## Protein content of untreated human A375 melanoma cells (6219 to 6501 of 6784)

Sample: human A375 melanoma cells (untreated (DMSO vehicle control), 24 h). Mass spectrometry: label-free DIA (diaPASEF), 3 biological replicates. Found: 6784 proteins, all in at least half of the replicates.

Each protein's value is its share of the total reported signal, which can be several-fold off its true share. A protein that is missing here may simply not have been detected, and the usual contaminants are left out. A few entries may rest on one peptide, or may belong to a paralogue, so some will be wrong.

rank	gene	accession	description	amount (ppm)	detected in
6219	STIM2	Q9P246	Stromal interaction molecule 2	6.7	3/3
6220	MLST8	Q9BVC4	Target of rapamycin complex subunit LST8	6.6	3/3
6221	FAM110A	Q9BQ89	Protein FAM110A	6.6	3/3
6222	GAS2L3	Q86XJ1	GAS2-like protein 3	6.6	3/3
6223	SLC38A2	Q96QD8	Sodium-coupled neutral amino acid symporter 2	6.6	3/3
6224	NBAS	A2RRP1	NBAS subunit of NRZ tethering complex	6.6	3/3
6225	BDP1	A6H8Y1	Transcription factor TFIIIB component B'' homolog	6.6	3/3
6226	STBD1	O95210	Starch-binding domain-containing protein 1	6.6	3/3
6227	ACSS2	Q9NR19	Acetyl-coenzyme A synthetase, cytoplasmic	6.6	3/3
6228	FSD1	Q9BTV5	Fibronectin type III and SPRY domain-containing protein 1	6.6	3/3
6229	SETMAR	Q53H47	Histone-lysine N-methyltransferase SETMAR	6.6	3/3
6230	SUOX	P51687	Sulfite oxidase, mitochondrial	6.6	3/3
6231	MCPH1	Q8NEM0	Microcephalin	6.6	3/3
6232	LGALSL	Q3ZCW2	Galectin-related protein	6.5	2/3
6233	TMEM165	Q9HC07	Putative divalent cation/proton antiporter TMEM165	6.5	3/3
6234	SH3BGRL2	Q9UJC5	SH3 domain-binding glutamic acid-rich-like protein 2	6.5	3/3
6235	APOBEC3C	Q9NRW3	DNA dC->dU-editing enzyme APOBEC-3C	6.5	3/3
6236	RNASEL	Q05823	2-5A-dependent ribonuclease	6.5	3/3
6237	EID1	Q9Y6B2	EP300-interacting inhibitor of differentiation 1	6.5	3/3
6238	TCEAL1	Q15170	Transcription elongation factor A protein-like 1	6.5	3/3
6239	PAGE1	O75459	P antigen family member 1	6.5	3/3
6240	AP3M2	P53677	AP-3 complex subunit mu-2	6.5	2/3
6241	SLC12A7	Q9Y666	Solute carrier family 12 member 7	6.5	3/3
6242	PMS2P11	Q13670	Putative postmeiotic segregation increased 2-like protein 11	6.5	3/3
6243	RBBP8	Q99708	DNA endonuclease RBBP8	6.5	3/3
6244	OXLD1	Q5BKU9	Oxidoreductase-like domain-containing protein 1	6.5	3/3
6245	CHPT1	Q8WUD6	Cholinephosphotransferase 1	6.5	3/3
6246	MCUR1	Q96AQ8	Mitochondrial calcium uniporter regulator 1	6.5	3/3
6247	NDUFA6	P56556	NADH dehydrogenase [ubiquinone] 1 alpha subcomplex subunit 6	6.4	2/3
6248	FARP2	O94887	FERM, ARHGEF and pleckstrin domain-containing protein 2	6.4	3/3
6249	PDK1	Q15118	[Pyruvate dehydrogenase (acetyl-transferring)] kinase isozyme 1, mitochondrial	6.4	3/3
6250	PTRH1	Q86Y79	Peptidyl-tRNA hydrolase	6.4	2/3
6251	WDR76	Q9H967	WD repeat-containing protein 76	6.4	3/3
6252	KDM4C	Q9H3R0	Lysine-specific demethylase 4C	6.4	3/3
6253	RABGAP1L	Q5R372	Rab GTPase-activating protein 1-like	6.4	3/3
6254	NOP9	Q86U38	Nucleolar protein 9	6.4	2/3
6255	ABHD11	Q8NFV4	sn-1-specific diacylglycerol lipase ABHD11	6.4	3/3
6256	KLF13	Q9Y2Y9	Krueppel-like factor 13	6.4	3/3
6257	TOX2	Q96NM4	TOX high mobility group box family member 2	6.3	3/3
6258	GLI3	P10071	Transcriptional activator GLI3	6.3	3/3
6259	WASHC2A	Q641Q2	WASH complex subunit 2A	6.3	3/3
6260	UBE2W	Q96B02	Ubiquitin-conjugating enzyme E2 W	6.3	3/3
6261	FOXD2	O60548	Forkhead box protein D2	6.3	3/3
6262	MAP3K1	Q13233	Mitogen-activated protein kinase kinase kinase 1	6.3	3/3
6263	CCNL1	Q9UK58	Cyclin-L1	6.3	3/3
6264	TP53INP2	Q8IXH6	Tumor protein p53-inducible nuclear protein 2	6.3	2/3
6265	ARSA	P15289	Arylsulfatase A	6.3	3/3
6266	TIMM29	Q9BSF4	Mitochondrial import inner membrane translocase subunit Tim29	6.2	2/3
6267	MTFP1	Q9UDX5	Mitochondrial fission process protein 1	6.2	2/3
6268	TDRD7	Q8NHU6	Tudor domain-containing protein 7	6.2	3/3
6269	UBE3B	Q7Z3V4	Ubiquitin-protein ligase E3B	6.2	3/3
6270	NR2F2	P24468	COUP transcription factor 2	6.2	2/3
6271	ZNF532	Q9HCE3	Zinc finger protein 532	6.2	3/3
6272	MED13L	Q71F56	Mediator of RNA polymerase II transcription subunit 13-like	6.1	3/3
6273	ARV1	Q9H2C2	Protein ARV1	6.1	3/3
6274	HMGN3	Q15651	High mobility group nucleosome-binding domain-containing protein 3	6.1	3/3
6275	FAM8A1	Q9UBU6	Protein FAM8A1	6.1	3/3
6276	FZD6	O60353	Frizzled-6	6.1	3/3
6277	SMARCAL1	Q9NZC9	SWI/SNF-related matrix-associated actin-dependent regulator of chromatin subfamily A-like protein 1	6.1	3/3
6278	PEX1	O43933	Peroxisomal ATPase PEX1	6.1	2/3
6279	DUS1L	Q6P1R4	tRNA-dihydrouridine(16/17) synthase [NAD(P)(+)]-like	6.1	3/3
6280	CRYZL1	O95825	Quinone oxidoreductase-like protein 1	6.1	2/3
6281	OGFOD3	Q6PK18	2-oxoglutarate and iron-dependent oxygenase domain-containing protein 3	6.1	3/3
6282	APTX	Q7Z2E3	Aprataxin	6.1	3/3
6283	GARRE1	O15063	Granule associated Rac and RHOG effector protein 1	6.1	3/3
6284	ARID5B	Q14865	AT-rich interactive domain-containing protein 5B	6.1	3/3
6285	CCND3	P30281	G1/S-specific cyclin-D3	6.1	3/3
6286	C3	P01024	Complement C3	6.1	3/3
6287	ANO2	Q9NQ90	Anoctamin-2	6.1	3/3
6288	FAIM	Q9NVQ4	Fas apoptotic inhibitory molecule 1	6	3/3
6289	ZMIZ1	Q9ULJ6	Zinc finger MIZ domain-containing protein 1	6	3/3
6290	EPHB2	P29323	Ephrin type-B receptor 2	6	3/3
6291	DAAM2	Q86T65	Disheveled-associated activator of morphogenesis 2	6	3/3
6292	PEAK1	Q9H792	Inactive tyrosine-protein kinase PEAK1	6	3/3
6293	VAMP8	Q9BV40	Vesicle-associated membrane protein 8	6	2/3
6294	ACVR1	Q04771	Activin receptor type-1	6	2/3
6295	DHTKD1	Q96HY7	2-oxoadipate dehydrogenase complex component E1	6	3/3
6296	ATF6	P18850	Cyclic AMP-dependent transcription factor ATF-6 alpha	5.9	3/3
6297	AGO3	Q9H9G7	Protein argonaute-3	5.9	3/3
6298	UVSSA	Q2YD98	UV-stimulated scaffold protein A	5.9	3/3
6299	AGA	P20933	N(4)-(beta-N-acetylglucosaminyl)-L-asparaginase	5.9	3/3
6300	CNRIP1	Q96F85	CB1 cannabinoid receptor-interacting protein 1	5.9	3/3
6301	BUB1	O43683	Mitotic checkpoint serine/threonine-protein kinase BUB1	5.9	3/3
6302	NFIL3	Q16649	Nuclear factor interleukin-3-regulated protein	5.9	2/3
6303	CLCN7	P51798	H(+)/Cl(-) exchange transporter 7	5.9	3/3
6304	RBFA	Q8N0V3	Putative ribosome-binding factor A, mitochondrial	5.9	2/3
6305	CPEB4	Q17RY0	Cytoplasmic polyadenylation element-binding protein 4	5.9	3/3
6306	TDRKH	Q9Y2W6	Tudor and KH domain-containing protein	5.9	2/3
6307	NDFIP2	Q9NV92	NEDD4 family-interacting protein 2	5.9	3/3
6308	RIC1	Q4ADV7	Guanine nucleotide exchange factor subunit RIC1	5.9	3/3
6309	ATG2B	Q96BY7	Autophagy-related protein 2 homolog B	5.9	2/3
6310	WNT5A	P41221	Protein Wnt-5a	5.9	3/3
6311	CEP85L	Q5SZL2	Centrosomal protein of 85 kDa-like	5.9	3/3
6312	TEX2	Q8IWB9	Testis-expressed protein 2	5.9	3/3
6313	SLC67A1	Q96BI1	Solute carrier family 67 member A1	5.8	2/3
6314	CLK2	P49760	Dual specificity protein kinase CLK2	5.8	3/3
6315	GSDME	O60443	Gasdermin-E	5.8	3/3
6316	LPCAT4	Q643R3	Lysophospholipid acyltransferase LPCAT4	5.8	3/3
6317	BMERB1	Q96MC5	bMERB domain-containing protein 1	5.8	2/3
6318	GMPR2	Q9P2T1	GMP reductase 2	5.8	3/3
6319	CMTM6	Q9NX76	CKLF-like MARVEL transmembrane domain-containing protein 6	5.8	3/3
6320	KLF4	O43474	Krueppel-like factor 4	5.8	3/3
6321	MT-ND6	P03923	NADH-ubiquinone oxidoreductase chain 6	5.7	2/3
6322	SLC29A1	Q99808	Equilibrative nucleoside transporter 1	5.7	3/3
6323	TMED3	Q9Y3Q3	Transmembrane emp24 domain-containing protein 3	5.7	3/3
6324	FBXW11	Q9UKB1	F-box/WD repeat-containing protein 11	5.7	2/3
6325	ATG12	O94817	Ubiquitin-like protein ATG12	5.7	3/3
6326	FAM3A	P98173	Protein FAM3A	5.7	2/3
6327	SLC4A7	Q9Y6M7	Sodium bicarbonate cotransporter 3	5.7	3/3
6328	VPS50	Q96JG6	Syndetin	5.7	3/3
6329	ADGRE2	Q9UHX3	Adhesion G protein-coupled receptor E2	5.7	2/3
6330	ATAD5	Q96QE3	ATPase family AAA domain-containing protein 5	5.7	3/3
6331	AP5S1	Q9NUS5	AP-5 complex subunit sigma-1	5.7	3/3
6332	ZNF688	P0C7X2	Zinc finger protein 688	5.7	3/3
6333	CDKN1A	P38936	Cyclin-dependent kinase inhibitor 1	5.7	3/3
6334	ATP12A	P54707	Potassium-transporting ATPase alpha chain 2	5.7	2/3
6335	ANKRD44	Q8N8A2	Serine/threonine-protein phosphatase 6 regulatory ankyrin repeat subunit B	5.7	2/3
6336	MRPS16	Q9Y3D3	Small ribosomal subunit protein bS16m	5.7	3/3
6337	RBCK1	Q9BYM8	RanBP-type and C3HC4-type zinc finger-containing protein 1	5.7	3/3
6338	FRS2	Q8WU20	Fibroblast growth factor receptor substrate 2	5.7	3/3
6339	PCYOX1L	Q8NBM8	Prenylcysteine oxidase 1-like	5.7	2/3
6340	KIZ	Q2M2Z5	Centrosomal protein kizuna	5.7	3/3
6341	FAM219A	Q8IW50	Protein FAM219A	5.7	3/3
6342	MPV17L2	Q567V2	Mpv17-like protein 2	5.7	2/3
6343	SP110	Q9HB58	Sp110 nuclear body protein	5.6	3/3
6344	FBXL12	Q9NXK8	F-box/LRR-repeat protein 12	5.6	2/3
6345	FBXL20	Q96IG2	F-box/LRR-repeat protein 20	5.6	3/3
6346	CCDC92	Q53HC0	Coiled-coil domain-containing protein 92	5.6	3/3
6347	ACSF3	Q4G176	Malonate--CoA ligase ACSF3, mitochondrial	5.6	3/3
6348	TSEN15	Q8WW01	tRNA-splicing endonuclease subunit Sen15	5.6	3/3
6349	MPST	P25325	3-mercaptopyruvate sulfurtransferase	5.6	3/3
6350	CEP44	Q9C0F1	Centrosomal protein of 44 kDa	5.6	3/3
6351	MAP3K3	Q99759	Mitogen-activated protein kinase kinase kinase 3	5.6	2/3
6352	PMS2CL	Q68D20	Protein PMS2CL	5.6	3/3
6353	NQO2	P16083	Ribosyldihydronicotinamide dehydrogenase [quinone]	5.6	3/3
6354	CABLES1	Q8TDN4	CDK5 and ABL1 enzyme substrate 1	5.5	2/3
6355	DDX11	Q96FC9	ATP-dependent DNA helicase DDX11	5.5	2/3
6356	YPEL5	P62699	Protein yippee-like 5	5.5	3/3
6357	STARD13	Q9Y3M8	StAR-related lipid transfer protein 13	5.5	3/3
6358	CTSV	O60911	Cathepsin L2	5.5	3/3
6359	RFX7	Q2KHR2	DNA-binding protein RFX7	5.5	3/3
6360	DHX32	Q7L7V1	Putative pre-mRNA-splicing factor ATP-dependent RNA helicase DHX32	5.5	3/3
6361	TPP1	O14773	Tripeptidyl-peptidase 1	5.5	3/3
6362	ITPRIP	Q8IWB1	Inositol 1,4,5-trisphosphate receptor-interacting protein	5.5	3/3
6363	MALSU1	Q96EH3	Mitochondrial assembly of ribosomal large subunit protein 1	5.5	3/3
6364	RUSC1	Q9BVN2	AP-4 complex accessory subunit RUSC1	5.5	2/3
6365	KBTBD2	Q8IY47	Kelch repeat and BTB domain-containing protein 2	5.5	3/3
6366	GHDC	Q8N2G8	GH3 domain-containing protein	5.5	3/3
6367	MTFMT	Q96DP5	Methionyl-tRNA formyltransferase, mitochondrial	5.5	3/3
6368	TMEM131	Q92545	Transmembrane protein 131	5.4	2/3
6369	ANAPC5	Q9UJX4	Anaphase-promoting complex subunit 5	5.4	3/3
6370	VAMP2	P63027	Vesicle-associated membrane protein 2	5.4	3/3
6371	LRRC1	Q9BTT6	Leucine-rich repeat-containing protein 1	5.4	3/3
6372	DNAJC16	Q9Y2G8	DnaJ homolog subfamily C member 16	5.4	3/3
6373	SAV1	Q9H4B6	Protein salvador homolog 1	5.4	3/3
6374	STARD3	Q14849	StAR-related lipid transfer protein 3	5.4	3/3
6375	ABHD13	Q7L211	Protein ABHD13	5.4	2/3
6376	ITGB1BP1	O14713	Integrin beta-1-binding protein 1	5.4	2/3
6377	MNX1	P50219	Motor neuron and pancreas homeobox protein 1	5.4	3/3
6378	MIF4GD	A9UHW6	MIF4G domain-containing protein	5.4	3/3
6379	EMB	Q6PCB8	Embigin	5.4	2/3
6380	BST1	Q10588	ADP-ribosyl cyclase/cyclic ADP-ribose hydrolase 2	5.3	3/3
6381	OSBPL5	Q9H0X9	Oxysterol-binding protein-related protein 5	5.3	2/3
6382	TRPT1	Q86TN4	tRNA 2'-phosphotransferase 1	5.3	3/3
6383	ZC3H12C	Q9C0D7	Probable ribonuclease ZC3H12C	5.3	2/3
6384	PHLPP1	O60346	PH domain leucine-rich repeat-containing protein phosphatase 1	5.3	3/3
6385	WIPI1	Q5MNZ9	WD repeat domain phosphoinositide-interacting protein 1	5.3	3/3
6386	ARHGAP21	Q5T5U3	Rho GTPase-activating protein 21	5.3	3/3
6387	SP1	P08047	Transcription factor Sp1	5.3	3/3
6388	NEK4	P51957	Serine/threonine-protein kinase Nek4	5.3	3/3
6389	RMDN2	Q96LZ7	Regulator of microtubule dynamics protein 2	5.3	3/3
6390	EOGT	Q5NDL2	EGF domain-specific O-linked N-acetylglucosamine transferase	5.2	3/3
6391	CDK17	Q00537	Cyclin-dependent kinase 17	5.2	3/3
6392	STK25	O00506	Serine/threonine-protein kinase 25	5.2	2/3
6393	STX17	P56962	Syntaxin-17	5.2	3/3
6394	GSTM4	Q03013	Glutathione S-transferase Mu 4	5.2	2/3
6395	CNIH4	Q9P003	Protein cornichon homolog 4	5.2	3/3
6396	POMGNT2	Q8NAT1	Protein O-linked-mannose beta-1,4-N-acetylglucosaminyltransferase 2	5.2	3/3
6397	WDR37	Q9Y2I8	WD repeat-containing protein 37	5.2	2/3
6398	RNF168	Q8IYW5	E3 ubiquitin-protein ligase RNF168	5.2	3/3
6399	ENTPD6	O75354	Ectonucleoside triphosphate diphosphohydrolase 6	5.2	2/3
6400	VRK2	Q86Y07	Serine/threonine-protein kinase VRK2	5.2	3/3
6401	ARHGAP29	Q52LW3	Rho GTPase-activating protein 29	5.2	2/3
6402	SLC30A5	Q8TAD4	Proton-coupled zinc antiporter SLC30A5	5.2	2/3
6403	TCP11L1	Q9NUJ3	T-complex protein 11-like protein 1	5.2	3/3
6404	BTBD10	Q9BSF8	BTB/POZ domain-containing protein 10	5.1	3/3
6405	LPIN1	Q14693	Phosphatidate phosphatase LPIN1	5.1	2/3
6406	TUBGCP6	Q96RT7	Gamma-tubulin complex component 6	5.1	3/3
6407	ZBTB2	Q8N680	Zinc finger and BTB domain-containing protein 2	5.1	3/3
6408	MLLT6	P55198	Protein AF-17	5.1	2/3
6409	ALX1	Q15699	ALX homeobox protein 1	5.1	2/3
6410	PSEN2	P49810	Presenilin-2	5.1	3/3
6411	PDK3	Q15120	[Pyruvate dehydrogenase (acetyl-transferring)] kinase isozyme 3, mitochondrial	5.1	2/3
6412	IL17RA	Q96F46	Interleukin-17 receptor A	5.1	3/3
6413	CABIN1	Q9Y6J0	Calcineurin-binding protein cabin-1	5.1	3/3
6414	PRXL2B	Q8TBF2	Prostamide/prostaglandin F synthase	5.1	2/3
6415	L3MBTL2	Q969R5	Lethal(3)malignant brain tumor-like protein 2	5.1	3/3
6416	ZNF324	O75467	Zinc finger protein 324A	5.1	2/3
6417	WDR41	Q9HAD4	WD repeat-containing protein 41	5.1	2/3
6418	DCUN1D4	Q92564	DCN1-like protein 4	5.1	3/3
6419	KLF5	Q13887	Krueppel-like factor 5	5.1	3/3
6420	TREX1	Q9NSU2	Three-prime repair exonuclease 1	5.1	3/3
6421	PARP16	Q8N5Y8	Protein mono-ADP-ribosyltransferase PARP16	5.1	3/3
6422	SLC26A6	Q9BXS9	Solute carrier family 26 member 6	5	2/3
6423	ARSL	P51690	Arylsulfatase L	5	3/3
6424	CRAMP1	Q96RY5	Protein cramped-like	5	3/3
6425	MCRIP2	Q9BUT9	MAPK regulated corepressor interacting protein 2	5	3/3
6426	C2CD2L	O14523	Phospholipid transfer protein C2CD2L	5	3/3
6427	DGAT1	O75907	Diacylglycerol O-acyltransferase 1	5	3/3
6428	COQ9	O75208	Ubiquinone biosynthesis protein COQ9, mitochondrial	5	3/3
6429	EFNB1	P98172	Ephrin-B1	5	3/3
6430	FAM120C	Q9NX05	Constitutive coactivator of PPAR-gamma-like protein 2	5	3/3
6431	TMEM120A	Q9BXJ8	Transmembrane protein 120A	5	3/3
6432	TMT1A	Q9H8H3	Thiol S-methyltransferase TMT1A	5	3/3
6433	LRCH4	O75427	Leucine-rich repeat and calponin homology domain-containing protein 4	5	3/3
6434	INAVA	Q3KP66	Innate immunity activator protein	5	3/3
6435	HLA-DMA	P28067	HLA class II histocompatibility antigen, DM alpha chain	4.9	3/3
6436	PRDM2	Q13029	PR domain zinc finger protein 2	4.9	3/3
6437	PTPMT1	Q8WUK0	Phosphatidylglycerophosphatase and protein-tyrosine phosphatase 1	4.9	3/3
6438	VWA5A	O00534	von Willebrand factor A domain-containing protein 5A	4.9	2/3
6439	NRDE2	Q9H7Z3	Nuclear exosome regulator NRDE2	4.9	2/3
6440	RTKN	Q9BST9	Rhotekin	4.9	3/3
6441	TUBB4A	P04350	Tubulin beta-4A chain	4.9	3/3
6442	CCDC90B	Q9GZT6	Coiled-coil domain-containing protein 90B, mitochondrial	4.9	2/3
6443	WDR35	Q9P2L0	WD repeat-containing protein 35	4.9	3/3
6444	DMXL1	Q9Y485	DmX-like protein 1	4.9	3/3
6445	WDR20	Q8TBZ3	WD repeat-containing protein 20	4.9	2/3
6446	RNF111	Q6ZNA4	E3 ubiquitin-protein ligase Arkadia	4.9	3/3
6447	KAT5	Q92993	Histone acetyltransferase KAT5	4.8	2/3
6448	PAXIP1	Q6ZW49	PAX-interacting protein 1	4.8	3/3
6449	NR2C2	P49116	Nuclear receptor subfamily 2 group C member 2	4.8	3/3
6450	TNRC6C	Q9HCJ0	Trinucleotide repeat-containing gene 6C protein	4.8	2/3
6451	MAGED1	Q9Y5V3	Melanoma-associated antigen D1	4.8	3/3
6452	CLCN3	P51790	H(+)/Cl(-) exchange transporter 3	4.8	2/3
6453	DGKZ	Q13574	Diacylglycerol kinase zeta	4.8	3/3
6454	MASTL	Q96GX5	Serine/threonine-protein kinase greatwall	4.8	3/3
6455	DPM3	Q9P2X0	Dolichol-phosphate mannosyltransferase subunit 3	4.8	3/3
6456	ZNF330	Q9Y3S2	Zinc finger protein 330	4.8	3/3
6457	TIFA	Q96CG3	TRAF-interacting protein with FHA domain-containing protein A	4.8	2/3
6458	MACROD1	Q9BQ69	ADP-ribose glycohydrolase MACROD1	4.8	3/3
6459	HELZ2	Q9BYK8	3'-5' exoribonuclease HELZ2	4.8	3/3
6460	ALKBH4	Q9NXW9	Alpha-ketoglutarate-dependent dioxygenase alkB homolog 4	4.8	2/3
6461	PLPP2	O43688	Phospholipid phosphatase 2	4.8	2/3
6462	ZBED3	Q96IU2	Zinc finger BED domain-containing protein 3	4.7	3/3
6463	LDAH	Q9H6V9	Lipid droplet-associated hydrolase	4.7	3/3
6464	TTC38	Q5R3I4	Tetratricopeptide repeat protein 38	4.7	3/3
6465	RNF130	Q86XS8	E3 ubiquitin-protein ligase RNF130	4.7	3/3
6466	FRMD6	Q96NE9	FERM domain-containing protein 6	4.7	3/3
6467	PPP2R3A	Q06190	Serine/threonine-protein phosphatase 2A regulatory subunit B'' subunit alpha	4.7	3/3
6468	ALG11	Q2TAA5	GDP-Man:Man(3)GlcNAc(2)-PP-Dol alpha-1,2-mannosyltransferase	4.7	2/3
6469	CENPN	Q96H22	Centromere protein N	4.7	2/3
6470	SSBP2	P81877	Single-stranded DNA-binding protein 2	4.7	3/3
6471	ARL8A	Q96BM9	ADP-ribosylation factor-like protein 8A	4.7	3/3
6472	OIP5	O43482	Protein Mis18-beta	4.6	3/3
6473	FAM111A	Q96PZ2	Serine protease FAM111A	4.6	3/3
6474	HUS1	O60921	Checkpoint protein HUS1	4.6	3/3
6475	NCAM1	P13591	Neural cell adhesion molecule 1	4.6	3/3
6476	GMIP	Q9P107	GEM-interacting protein	4.6	3/3
6477	MRM2	Q9UI43	rRNA methyltransferase 2, mitochondrial	4.6	3/3
6478	ARHGDIB	P52566	Rho GDP-dissociation inhibitor 2	4.6	3/3
6479	MACROH2A2	Q9P0M6	Core histone macro-H2A.2	4.6	2/3
6480	NRSN2	Q9GZP1	Neurensin-2	4.5	2/3
6481	GNPTG	Q9UJJ9	N-acetylglucosamine-1-phosphotransferase subunit gamma	4.5	2/3
6482	TENT4A	Q5XG87	Terminal nucleotidyltransferase 4A	4.5	3/3
6483	SLC30A6	Q6NXT4	Zinc transporter 6	4.5	3/3
6484	CPAP	Q9HC77	Centrosomal P4.1-associated protein	4.5	3/3
6485	PKD2	Q13563	Polycystin-2	4.5	3/3
6486	LRIG2	O94898	Leucine-rich repeats and immunoglobulin-like domains protein 2	4.5	2/3
6487	SIMC1	Q8NDZ2	SUMO-interacting motif-containing protein 1	4.5	2/3
6488	KDM1B	Q8NB78	Lysine-specific histone demethylase 2	4.5	2/3
6489	ANKRD13A	Q8IZ07	Ankyrin repeat domain-containing protein 13A	4.4	3/3
6490	OXSM	Q9NWU1	3-oxoacyl-[acyl-carrier-protein] synthase, mitochondrial	4.4	3/3
6491	IFRD1	O00458	Interferon-related developmental regulator 1	4.4	3/3
6492	MTSS2	Q765P7	Protein MTSS 2	4.4	3/3
6493	ETV6	P41212	Transcription factor ETV6	4.4	3/3
6494	RAB3D	O95716	Ras-related protein Rab-3D	4.4	3/3
6495	AUH	Q13825	Methylglutaconyl-CoA hydratase, mitochondrial	4.4	2/3
6496	ABCB1	P08183	ATP-dependent translocase ABCB1	4.4	3/3
6497	TASP1	Q9H6P5	Threonine aspartase 1	4.4	2/3
6498	TFAP2C	Q92754	Transcription factor AP-2 gamma	4.3	3/3
6499	COA5	Q86WW8	Cytochrome c oxidase assembly factor 5	4.3	3/3
6500	SLC9A6	Q92581	Sodium/hydrogen exchanger 6	4.3	2/3
6501	INPP5A	Q14642	Inositol polyphosphate-5-phosphatase A	4.3	3/3